# ASE1 – Amidophosphoribosyltransferase 1, chloroplastic, Arabidopsis thaliana

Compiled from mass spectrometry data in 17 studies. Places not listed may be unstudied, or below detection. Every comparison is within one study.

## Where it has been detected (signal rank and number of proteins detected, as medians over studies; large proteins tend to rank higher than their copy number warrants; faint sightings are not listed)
- cell suspension culture: rank 170 of 4800 (1 study)
- cultured cells: rank 370 of 3500 (3 studies, 220 to 1400)
- seed: rank 2400 of 7800 (1 study)
- mature pollen: rank 2400 of 3700 (1 study)
- seedling: rank 3300 of 6100 (3 studies, 1600 to 3800)
- root: rank 3600 of 6200 (4 studies, 1500 to 5000)

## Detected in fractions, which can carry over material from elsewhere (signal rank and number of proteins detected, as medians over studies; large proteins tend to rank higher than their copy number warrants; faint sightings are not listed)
- cell suspension culture, soluble fraction: rank 240 of 6000 (1 study)

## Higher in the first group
- leaves of mature rosette of Arabidopsis thaliana; ciaf1-1 mutant vs wild type Col-0: 1.9× (n=2)
- Arabidopsis thaliana Col-0 plants; nitrogen starvation vs control with nitrogen: 4.4× (n=4)
- Arabidopsis thaliana plants; nitrogen starvation vs control with nitrogen, in atg5 knockout: 3.3× (n=4)
- Arabidopsis thaliana plants; nitrogen starvation vs control with nitrogen, in atg7 knockout: 1.7× (n=4)
- Arabidopsis thaliana plants; nitrogen starvation vs control with nitrogen, in atg8 nine-gene mutant: 2× (n=4)

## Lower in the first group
- whole seedlings of Arabidopsis thaliana Col-0 grown 3 days in the dark; 72 h white light vs 0 h (etiolated): 2.3× (n=3)
- whole seedlings of Arabidopsis thaliana Col-0 grown 3 days in the dark; 96 h white light vs 0 h (etiolated): 2.1× (n=3)